== speC (ornithine decarboxylase), Pseudomonas putida [Q88PI6] ==

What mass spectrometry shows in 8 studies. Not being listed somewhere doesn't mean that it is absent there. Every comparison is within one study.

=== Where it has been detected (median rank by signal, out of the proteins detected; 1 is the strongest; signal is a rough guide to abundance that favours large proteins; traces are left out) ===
cultured cells — rank 440 of 2100 (8 studies, middle half 410 to 500)

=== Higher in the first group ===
p-coumarate added to D-alanine and L-malate vs D-alanine and L-malate alone, in engineered Pseudomonas putida KT2440 strain grown in M9 minimal medium: 1.8× (n=3)
CRISPRi PP_0751+PP_4191 vs control strain, in Pseudomonas putida KT2440 CRISPRi strains engineered for isoprenol production: 1.5× (n=3)
CRISPRi PP_0751+PP_4192 vs control strain, in Pseudomonas putida KT2440 CRISPRi strains engineered for isoprenol production: 1.5× (n=3)

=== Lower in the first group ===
30 mM NaF vs no NaF in PP_3125 deletion, in Pseudomonas putida KT2440 cells in early exponential growth: 2.1× (n=3)
0.2 mM NaF vs no NaF in crcB deletion, in Pseudomonas putida KT2440 cells in early exponential growth: 2.1× (n=3)
50 uM PQQ vs DMSO, start-phase culture, in Pseudomonas putida KT2440 cells: 2× (n=4)

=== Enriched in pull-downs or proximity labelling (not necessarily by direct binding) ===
PQQ2 probe vs native PQQ, in Pseudomonas putida KT2440 cells labeled in situ and enriched on streptavidin: 2.5× (n=4)
PQQ4 probe vs native PQQ, in Pseudomonas putida KT2440 cells labeled in situ and enriched on streptavidin: 2.1× (n=4)